Title: Protein content of human LX2 hepatic stellate cells in serum-free medium (1 to 414 of 7467)

LX2 is an immortalized human hepatic stellate cell line. Stellate cells store vitamin A in the healthy liver; when activated, they become collagen-producing myofibroblasts that drive fibrosis. These cells were grown in serum-free medium without any added factor, as the baseline for a study of TGF-β activation and its modulation by amniotic fluid.

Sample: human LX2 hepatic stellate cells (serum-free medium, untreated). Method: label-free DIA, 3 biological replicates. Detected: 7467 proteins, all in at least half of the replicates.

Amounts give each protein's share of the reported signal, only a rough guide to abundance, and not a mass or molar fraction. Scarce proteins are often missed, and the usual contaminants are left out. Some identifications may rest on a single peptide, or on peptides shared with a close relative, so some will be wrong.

symbol,protein_name,amount (%)
ACTB,"Actin, cytoplasmic 1",8.7
CFL1,Cofilin-1,1.9
LGALS1,Galectin-1,1.3
PKM,Pyruvate kinase PKM,1.1
VIM,Vimentin,0.99
TUBB6,Tubulin beta-6 chain,0.97
HSPA8,Heat shock cognate 71 kDa protein,0.94
GAPDH,Glyceraldehyde-3-phosphate dehydrogenase,0.83
TUBA1C,Tubulin alpha-1C chain,0.79
TUBB,Tubulin beta chain,0.76
RPS27A,Ubiquitin-ribosomal protein eS31 fusion protein,0.74
HSP90AB1,Heat shock protein HSP 90-beta,0.7
FLNA,Filamin-A,0.61
HSP90AA1,Heat shock protein HSP 90-alpha,0.53
MYH9,Myosin-9,0.53
NME2,Nucleoside diphosphate kinase B,0.53
TAGLN2,Transgelin-2,0.52
EEF1A1,Elongation factor 1-alpha 1,0.49
STMN1,Stathmin,0.49
TPI1,Triosephosphate isomerase,0.42
MYL9,Myosin regulatory light polypeptide 9,0.39
YWHAZ,14-3-3 protein zeta/delta,0.39
ANXA2,Annexin A2,0.38
FKBP1A,Peptidyl-prolyl cis-trans isomerase FKBP1A,0.37
HLA-A,"HLA class I histocompatibility antigen, A alpha chain",0.36
RTN4,Reticulon-4,0.36
VAT1,Synaptic vesicle membrane protein VAT-1 homolog,0.34
HSPE1,"10 kDa heat shock protein, mitochondrial",0.32
SLC25A3,Solute carrier family 25 member 3,0.32
TUBB4B,Tubulin beta-4B chain,0.31
MSN,Moesin,0.31
PDIA3,Protein disulfide-isomerase A3,0.3
HSP90B1,Endoplasmin,0.29
GSTP1,Glutathione S-transferase P,0.28
EEF2,Elongation factor 2,0.27
BASP1,Brain acid soluble protein 1,0.26
ENO1,Alpha-enolase,0.26
PRDX1,Peroxiredoxin-1,0.26
SVIL,Supervillin,0.25
PFN1,Profilin-1,0.25
PCBP1,Poly(rC)-binding protein 1,0.24
EIF4A1,Eukaryotic initiation factor 4A-I,0.23
RAN,GTP-binding nuclear protein Ran,0.22
MYL6,Myosin light polypeptide 6,0.22
EEF1G,Elongation factor 1-gamma,0.22
CALU,Calumenin,0.21
WDR1,WD repeat-containing protein 1,0.21
SUMO2,Small ubiquitin-related modifier 2,0.21
ALDOA,Fructose-bisphosphate aldolase A,0.21
BSG,Basigin,0.21
FLNB,Filamin-B,0.2
CAV1,Caveolin-1,0.2
AHNAK,Neuroblast differentiation-associated protein AHNAK,0.2
CALR,Calreticulin,0.19
ANXA1,Annexin A1,0.19
ACTN1,Alpha-actinin-1,0.19
YWHAB,14-3-3 protein beta/alpha,0.19
PGK1,Phosphoglycerate kinase 1,0.19
HNRNPM,Heterogeneous nuclear ribonucleoprotein M,0.18
MDH2,"Malate dehydrogenase, mitochondrial",0.18
PPIA,Peptidyl-prolyl cis-trans isomerase A,0.18
RAB7A,Ras-related protein Rab-7a,0.18
CNN3,Calponin-3,0.17
TAGLN,Transgelin,0.17
CYB5R3,NADH-cytochrome b5 reductase 3,0.17
KPNB1,Importin subunit beta-1,0.17
FLNC,Filamin-C,0.17
CS,"Citrate synthase, mitochondrial",0.17
RHOA,Transforming protein RhoA,0.17
HSPD1,"60 kDa heat shock protein, mitochondrial",0.17
HNRNPK,Heterogeneous nuclear ribonucleoprotein K,0.16
PRKCSH,Glucosidase 2 subunit beta,0.16
HMGB1,High mobility group protein B1,0.16
ATP5F1A,"ATP synthase F(1) complex subunit alpha, mitochondrial",0.16
HSPA5,Endoplasmic reticulum chaperone BiP,0.16
GANAB,Neutral alpha-glucosidase AB,0.16
CALD1,Caldesmon,0.16
NPM1,Nucleophosmin,0.16
TPM2,Tropomyosin beta chain,0.16
GBA2,Non-lysosomal glucosylceramidase,0.15
ATP1A1,Sodium/potassium-transporting ATPase subunit alpha-1,0.15
LDHA,L-lactate dehydrogenase A chain,0.15
RPL22,Large ribosomal subunit protein eL22,0.15
MAP4,Microtubule-associated protein 4,0.15
PODXL,Podocalyxin,0.14
MARCKS,Myristoylated alanine-rich C-kinase substrate,0.14
YWHAE,14-3-3 protein epsilon,0.14
TPM4,Tropomyosin alpha-4 chain,0.14
HSPA9,"Stress-70 protein, mitochondrial",0.14
LAMP1,Lysosome-associated membrane glycoprotein 1,0.13
RPS18,Small ribosomal subunit protein uS13,0.13
CAP1,Adenylyl cyclase-associated protein 1,0.13
ACTN4,Alpha-actinin-4,0.13
P4HB,Protein disulfide-isomerase,0.13
ITGB1,Integrin beta-1,0.13
CDC42,Cell division control protein 42 homolog,0.13
TPD52L2,Tumor protein D54,0.13
RAC1,Ras-related C3 botulinum toxin substrate 1,0.12
DSTN,Destrin,0.12
H1-4,Histone H1.4,0.12
RPS25,Small ribosomal subunit protein eS25,0.12
CLTC,Clathrin heavy chain 1,0.12
RAB11A,Ras-related protein Rab-11A,0.12
RAD23B,UV excision repair protein RAD23 homolog B,0.12
GPI,Glucose-6-phosphate isomerase,0.12
HNRNPA1,Heterogeneous nuclear ribonucleoprotein A1,0.12
PHB1,Prohibitin 1,0.12
PTMS,Parathymosin,0.12
ATP5F1B,"ATP synthase F(1) complex subunit beta, mitochondrial",0.12
KHSRP,Far upstream element-binding protein 2,0.12
EZR,Ezrin,0.11
ARHGDIA,Rho GDP-dissociation inhibitor 1,0.11
UBA1,Ubiquitin-like modifier-activating enzyme 1,0.11
RAB5C,Ras-related protein Rab-5C,0.11
PFN2,Profilin-2,0.11
RPS14,Small ribosomal subunit protein uS11,0.11
STIP1,Stress-induced-phosphoprotein 1,0.11
ZYX,Zyxin,0.11
AKR1B1,Aldo-keto reductase family 1 member B1,0.11
YWHAG,14-3-3 protein gamma,0.11
DPYSL2,Dihydropyrimidinase-related protein 2,0.11
VDAC1,Non-selective voltage-gated ion channel VDAC1,0.11
KRT18,"Keratin, type I cytoskeletal 18",0.11
TMPO,"Lamina-associated polypeptide 2, isoform alpha",0.11
EEF1D,Elongation factor 1-delta,0.11
ACTA2,"Actin, aortic smooth muscle",0.11
RAB6A,Ras-related protein Rab-6A,0.11
ST13,Hsc70-interacting protein,0.11
FDPS,Farnesyl pyrophosphate synthase,0.11
TPM3,Tropomyosin alpha-3 chain,0.11
MAPRE1,Microtubule-associated protein RP/EB family member 1,0.11
XRCC6,X-ray repair cross-complementing protein 6,0.11
EIF5A,Eukaryotic translation initiation factor 5A-1,0.11
PRDX3,"Thioredoxin-dependent peroxide reductase, mitochondrial",0.1
TLN1,Talin-1,0.1
DPYSL3,Dihydropyrimidinase-related protein 3,0.1
PPME1,Protein phosphatase methylesterase 1,0.1
PEBP1,Phosphatidylethanolamine-binding protein 1,0.1
PPP1CB,Serine/threonine-protein phosphatase PP1-beta catalytic subunit,0.1
H4C1,Histone H4,0.1
MYL12B,Myosin regulatory light chain 12B,0.1
EIF6,Eukaryotic translation initiation factor 6,0.1
GSTO1,Glutathione S-transferase omega-1,0.099
TUFM,"Elongation factor Tu, mitochondrial",0.099
HSPA1A,Heat shock 70 kDa protein 1A,0.098
AHCY,Adenosylhomocysteinase,0.097
LRRC59,Leucine-rich repeat-containing protein 59,0.097
HNRNPA2B1,Heterogeneous nuclear ribonucleoproteins A2/B1,0.097
PLS3,Plastin-3,0.097
KRT8,"Keratin, type II cytoskeletal 8",0.097
RACK1,Small ribosomal subunit protein RACK1,0.096
PCNA,Proliferating cell nuclear antigen,0.096
PPIB,Peptidyl-prolyl cis-trans isomerase B,0.094
CHMP4B,Charged multivesicular body protein 4b,0.094
RPL26,Large ribosomal subunit protein uL24,0.093
RPS13,Small ribosomal subunit protein uS15,0.093
RPL29,Large ribosomal subunit protein eL29,0.093
HNRNPH1,Heterogeneous nuclear ribonucleoprotein H,0.092
YWHAQ,14-3-3 protein theta,0.092
VCL,Vinculin,0.091
RBM3,RNA-binding protein 3,0.091
PLP2,Proteolipid protein 2,0.091
PSMA7,Proteasome subunit alpha type-7,0.09
SSR1,Translocon-associated protein subunit alpha,0.089
RPS28,Small ribosomal subunit protein eS28,0.089
PTMA,Prothymosin alpha,0.088
KHDRBS1,"KH domain-containing, RNA-binding, signal transduction-associated protein 1",0.088
SDHA,"Succinate dehydrogenase [ubiquinone] flavoprotein subunit, mitochondrial",0.088
CAPZB,F-actin-capping protein subunit beta,0.087
MTHFD1,"C-1-tetrahydrofolate synthase, cytoplasmic",0.087
GOT2,"Aspartate aminotransferase, mitochondrial",0.086
APMAP,Adipocyte plasma membrane-associated protein,0.085
RPL17,Large ribosomal subunit protein uL22,0.085
VCP,Transitional endoplasmic reticulum ATPase,0.085
RPL7,Large ribosomal subunit protein uL30,0.084
PDLIM5,PDZ and LIM domain protein 5,0.084
PHGDH,D-3-phosphoglycerate dehydrogenase,0.083
CCT6A,T-complex protein 1 subunit zeta,0.083
HLA-B,"HLA class I histocompatibility antigen, B alpha chain",0.08
S100A13,Protein S100-A13,0.08
FSCN1,Fascin,0.08
TARS1,"Threonine--tRNA ligase 1, cytoplasmic",0.079
RPL13,Large ribosomal subunit protein eL13,0.079
SCARB2,Lysosome membrane protein 2,0.078
CTTN,Src substrate cortactin,0.077
ALDH9A1,4-trimethylaminobutyraldehyde dehydrogenase,0.077
CSRP1,Cysteine and glycine-rich protein 1,0.077
CCT7,T-complex protein 1 subunit eta,0.077
SEC61B,Protein transport protein Sec61 subunit beta,0.077
HM13,Signal peptide peptidase,0.076
RPS15A,Small ribosomal subunit protein uS8,0.076
PRKDC,DNA-dependent protein kinase catalytic subunit,0.076
PSMD1,26S proteasome non-ATPase regulatory subunit 1,0.075
RPL35,Large ribosomal subunit protein uL29,0.074
UBE2N,Ubiquitin-conjugating enzyme E2 N,0.074
PRDX5,"Peroxiredoxin-5, mitochondrial",0.074
ARPC5,Actin-related protein 2/3 complex subunit 5,0.073
BUB3,Mitotic checkpoint protein BUB3,0.073
RPL14,Large ribosomal subunit protein eL14,0.073
SEPTIN9,Septin-9,0.073
NCL,Nucleolin,0.072
TALDO1,Transaldolase,0.072
ANXA5,Annexin A5,0.072
RPSA,Small ribosomal subunit protein uS2,0.072
NAP1L4,Nucleosome assembly protein 1-like 4,0.071
PCBP2,Poly(rC)-binding protein 2,0.071
ARPC3,Actin-related protein 2/3 complex subunit 3,0.071
ARL6IP1,ADP-ribosylation factor-like protein 6-interacting protein 1,0.071
HMGB2,High mobility group protein B2,0.071
TMX1,Thioredoxin-related transmembrane protein 1,0.07
TRIM28,Transcription intermediary factor 1-beta,0.07
UBE2V1,Ubiquitin-conjugating enzyme E2 variant 1,0.069
YWHAH,14-3-3 protein eta,0.069
H1-5,Histone H1.5,0.068
MAPK1,Mitogen-activated protein kinase 1,0.068
SH3BGRL3,SH3 domain-binding glutamic acid-rich-like protein 3,0.068
PRDX6,Peroxiredoxin-6,0.068
UCHL1,Ubiquitin carboxyl-terminal hydrolase isozyme L1,0.068
PARK7,Parkinson disease protein 7,0.067
EDIL3,EGF-like repeat and discoidin I-like domain-containing protein 3,0.067
SLC25A5,ADP/ATP translocase 2,0.067
SMURF2,E3 ubiquitin-protein ligase SMURF2,0.067
ATP5F1C,"ATP synthase F(1) complex subunit gamma, mitochondrial",0.066
UBE2V2,Ubiquitin-conjugating enzyme E2 variant 2,0.066
TKT,Transketolase,0.066
RPL6,Large ribosomal subunit protein eL6,0.065
AK3,"GTP:AMP phosphotransferase AK3, mitochondrial",0.065
CCT2,T-complex protein 1 subunit beta,0.065
DDOST,Dolichyl-diphosphooligosaccharide--protein glycosyltransferase 48 kDa subunit,0.064
ACTR2,Actin-related protein 2,0.064
CD63,CD63 antigen,0.063
ATP5PB,"ATP synthase peripheral stalk subunit b, mitochondrial",0.063
PDIA4,Protein disulfide-isomerase A4,0.063
HADHA,"Trifunctional enzyme subunit alpha, mitochondrial",0.062
NUDC,Nuclear migration protein nudC,0.062
PDIA6,Protein disulfide-isomerase A6,0.062
PGAM1,Phosphoglycerate mutase 1,0.062
PDLIM7,PDZ and LIM domain protein 7,0.062
CAPNS1,Calpain small subunit 1,0.062
CAVIN1,Caveolae-associated protein 1,0.061
MDH1,"Malate dehydrogenase, cytoplasmic",0.061
PLD3,5'-3' exonuclease PLD3,0.061
CBR1,Carbonyl reductase [NADPH] 1,0.061
ITGA3,Integrin alpha-3,0.061
CAPN1,Calpain-1 catalytic subunit,0.061
PSMA6,Proteasome subunit alpha type-6,0.061
GSN,Gelsolin,0.061
PDHB,"Pyruvate dehydrogenase E1 component subunit beta, mitochondrial",0.061
CAST,Calpastatin,0.061
TXN,Thioredoxin,0.061
TXNDC5,Thioredoxin domain-containing protein 5,0.06
FUBP1,Far upstream element-binding protein 1,0.06
EHD1,EH domain-containing protein 1,0.06
FASN,Fatty acid synthase,0.06
ACLY,ATP-citrate synthase,0.06
RCN1,Reticulocalbin-1,0.06
ANXA6,Annexin A6,0.06
PSMC3,26S proteasome regulatory subunit 6A,0.059
CDC37,Hsp90 co-chaperone Cdc37,0.059
AK2,"Adenylate kinase 2, mitochondrial",0.059
HSPA4,Heat shock 70 kDa protein 4,0.059
HSPB1,Heat shock protein beta-1,0.059
RPN1,Dolichyl-diphosphooligosaccharide--protein glycosyltransferase subunit 1,0.058
VDAC3,Non-selective voltage-gated ion channel VDAC3,0.058
ACOT7,Cytosolic acyl coenzyme A thioester hydrolase,0.058
RPL36A,Large ribosomal subunit protein eL42,0.058
PHB2,Prohibitin-2,0.058
MCM5,DNA replication licensing factor MCM5,0.058
LMNA,Prelamin-A/C,0.058
BCAP31,B-cell receptor-associated protein 31,0.057
ESYT1,Extended synaptotagmin-1,0.057
PLBD2,Putative phospholipase B-like 2,0.057
ARHGEF1,Rho guanine nucleotide exchange factor 1,0.056
EMD,Emerin,0.056
HK1,Hexokinase-1,0.056
H2BC5,Histone H2B type 1-D,0.056
DDAH1,"N(G),N(G)-dimethylarginine dimethylaminohydrolase 1",0.056
MYDGF,Myeloid-derived growth factor,0.055
DYNC1H1,Cytoplasmic dynein 1 heavy chain 1,0.055
IQGAP1,Ras GTPase-activating-like protein IQGAP1,0.055
ATP5PO,"ATP synthase peripheral stalk subunit OSCP, mitochondrial",0.055
STX7,Syntaxin-7,0.055
RPL18,Large ribosomal subunit protein eL18,0.055
LASP1,LIM and SH3 domain protein 1,0.054
RAB1B,Ras-related protein Rab-1B,0.054
SND1,Staphylococcal nuclease domain-containing protein 1,0.054
RAB14,Ras-related protein Rab-14,0.054
SET,Protein SET,0.054
AHNAK2,Protein AHNAK2,0.054
RPL13A,Large ribosomal subunit protein uL13,0.054
PSMC5,26S proteasome regulatory subunit 8,0.054
PSMB6,Proteasome subunit beta type-6,0.054
CLIC1,Chloride intracellular channel protein 1,0.054
AP2B1,AP-2 complex subunit beta,0.053
FUBP3,Far upstream element-binding protein 3,0.053
LMAN1,Protein ERGIC-53,0.053
PSMC1,26S proteasome regulatory subunit 4,0.053
RPN2,Dolichyl-diphosphooligosaccharide--protein glycosyltransferase subunit 2,0.053
PFKP,"ATP-dependent 6-phosphofructokinase, platelet type",0.053
NIBAN2,Protein Niban 2,0.052
MCM7,DNA replication licensing factor MCM7,0.052
TMEM43,Transmembrane protein 43,0.052
EDF1,Endothelial differentiation-related factor 1,0.052
PSMB1,Proteasome subunit beta type-1,0.052
OXCT1,"Succinyl-CoA:3-ketoacid coenzyme A transferase 1, mitochondrial",0.052
SH3GL1,Endophilin-A2,0.052
MYO1C,Unconventional myosin-Ic,0.051
TXNL1,Thioredoxin-like protein 1,0.051
TP53,Cellular tumor antigen p53,0.051
SCP2,Sterol carrier protein 2,0.051
RAB5B,Ras-related protein Rab-5B,0.051
TFG,Protein TFG,0.051
CTNNA1,Catenin alpha-1,0.051
ARPC4,Actin-related protein 2/3 complex subunit 4,0.051
RPS23,Small ribosomal subunit protein uS12,0.051
PPP1CA,Serine/threonine-protein phosphatase PP1-alpha catalytic subunit,0.05
RPL21,Large ribosomal subunit protein eL21,0.05
CCAR2,Cell cycle and apoptosis regulator protein 2,0.05
AKAP12,A-kinase anchor protein 12,0.05
TBCA,Tubulin-specific chaperone A,0.05
PA2G4,Proliferation-associated protein 2G4,0.05
FEN1,Flap endonuclease 1,0.05
UQCRC1,"Cytochrome b-c1 complex subunit 1, mitochondrial",0.049
CTSD,Cathepsin D,0.049
ARF4,ADP-ribosylation factor 4,0.049
RARS1,"Arginine--tRNA ligase, cytoplasmic",0.049
CCT8,T-complex protein 1 subunit theta,0.049
PSMA5,Proteasome subunit alpha type-5,0.049
HDGF,Hepatoma-derived growth factor,0.049
PAICS,Bifunctional phosphoribosylaminoimidazole carboxylase/phosphoribosylaminoimidazole succinocarboxamide synthetase,0.048
EIF4H,Eukaryotic translation initiation factor 4H,0.048
RAB1A,Ras-related protein Rab-1A,0.048
SPATA33,Spermatogenesis-associated protein 33,0.048
ERP29,Endoplasmic reticulum resident protein 29,0.048
USP5,Ubiquitin carboxyl-terminal hydrolase 5,0.048
RUVBL2,RuvB-like 2,0.048
DAZAP1,DAZ-associated protein 1,0.048
SPTBN1,"Spectrin beta chain, non-erythrocytic 1",0.047
HMGB3,High mobility group protein B3,0.047
EIF4G1,Eukaryotic translation initiation factor 4 gamma 1,0.047
GOT1,"Aspartate aminotransferase, cytoplasmic",0.047
GNB1,Guanine nucleotide-binding protein G(I)/G(S)/G(T) subunit beta-1,0.047
PABPC1,Polyadenylate-binding protein 1,0.047
CAPN2,Calpain-2 catalytic subunit,0.047
RPS19,Small ribosomal subunit protein eS19,0.047
RPL23A,Large ribosomal subunit protein uL23,0.047
PRKAR1A,cAMP-dependent protein kinase type I-alpha regulatory subunit,0.047
SERPINH1,Serpin H1,0.046
RUVBL1,RuvB-like 1,0.046
RPL7A,Large ribosomal subunit protein eL8,0.046
FERMT2,Fermitin family homolog 2,0.046
EPB41L2,Band 4.1-like protein 2,0.046
SLC25A11,Mitochondrial 2-oxoglutarate/malate carrier protein,0.046
IPO7,Importin-7,0.046
ACAT1,"Acetyl-CoA acetyltransferase, mitochondrial",0.046
RPS26,Small ribosomal subunit protein eS26,0.045
HADHB,"Trifunctional enzyme subunit beta, mitochondrial",0.045
CNN2,Calponin-2,0.045
PYGB,"Glycogen phosphorylase, brain form",0.045
SHMT2,"Serine hydroxymethyltransferase, mitochondrial",0.045
LMF2,Lipase maturation factor 2,0.045
IMMT,MICOS complex subunit MIC60,0.045
PRPH,Peripherin,0.044
RPS21,Small ribosomal subunit protein eS21,0.044
VAPA,Vesicle-associated membrane protein-associated protein A,0.044
PITPNM1,Membrane-associated phosphatidylinositol transfer protein 1,0.044
PSMC4,26S proteasome regulatory subunit 6B,0.044
DCTN1,Dynactin subunit 1,0.044
ATP2A2,Sarcoplasmic/endoplasmic reticulum calcium ATPase 2,0.044
GDI1,Rab GDP dissociation inhibitor alpha,0.044
SEPTIN7,Septin-7,0.044
RPS3,Small ribosomal subunit protein uS3,0.044
HNRNPD,Heterogeneous nuclear ribonucleoprotein D0,0.043
CTSB,Cathepsin B,0.043
HDLBP,Vigilin,0.043
KIF5B,Kinesin-1 heavy chain,0.043
UBE2M,NEDD8-conjugating enzyme Ubc12,0.043
HTT,Huntingtin,0.043
CKAP4,Cytoskeleton-associated protein 4,0.043
ARF5,ADP-ribosylation factor 5,0.043
TCP1,T-complex protein 1 subunit alpha,0.042
FUS,RNA-binding protein FUS,0.042
ANP32A,Acidic leucine-rich nuclear phosphoprotein 32 family member A,0.042
AP2A1,AP-2 complex subunit alpha-1,0.042
MAP1B,Microtubule-associated protein 1B,0.042
THY1,Thy-1 membrane glycoprotein,0.042
G6PD,Glucose-6-phosphate 1-dehydrogenase,0.042
CCT4,T-complex protein 1 subunit delta,0.042
ACADVL,"Very long-chain specific acyl-CoA dehydrogenase, mitochondrial",0.042
ZNF207,BUB3-interacting and GLEBS motif-containing protein ZNF207,0.042
LRPPRC,"Leucine-rich PPR motif-containing protein, mitochondrial",0.042
XRCC5,X-ray repair cross-complementing protein 5,0.041
CD47,Leukocyte surface antigen CD47,0.041
TMED9,Transmembrane emp24 domain-containing protein 9,0.041
ATAD3B,ATPase family AAA domain-containing protein 3B,0.041
FKBP10,Peptidyl-prolyl cis-trans isomerase FKBP10,0.041
ATP6V1B2,"V-type proton ATPase subunit B, brain isoform",0.041
STAT1,Signal transducer and activator of transcription 1-alpha/beta,0.041
LDHB,L-lactate dehydrogenase B chain,0.041
CANX,Calnexin,0.041
HYOU1,Hypoxia up-regulated protein 1,0.041
PLIN3,Perilipin-3,0.041
DDB1,DNA damage-binding protein 1,0.041
SF3B2,Splicing factor 3B subunit 2,0.04
CCT3,T-complex protein 1 subunit gamma,0.04
SEPTIN11,Septin-11,0.04
GLS,"Glutaminase kidney isoform, mitochondrial",0.04
RPL23,Large ribosomal subunit protein uL14,0.04
GTF2I,General transcription factor II-I,0.04
MCM6,DNA replication licensing factor MCM6,0.039
RRM2,Ribonucleoside-diphosphate reductase subunit M2,0.039
SEC22B,Vesicle-trafficking protein SEC22b,0.039
ALDH7A1,Alpha-aminoadipic semialdehyde dehydrogenase,0.039
CDK1,Cyclin-dependent kinase 1,0.039

Cytoskeletal proteins dominate the list, led by actin, cofilin, vimentin, filamin-A, non-muscle myosin-9 and several tubulins. Galectin-1 and glycolytic enzymes also rank high. Smooth-muscle-type myosin light chain MYL9 is prominent, in keeping with the contractile, mesenchymal character of stellate cells.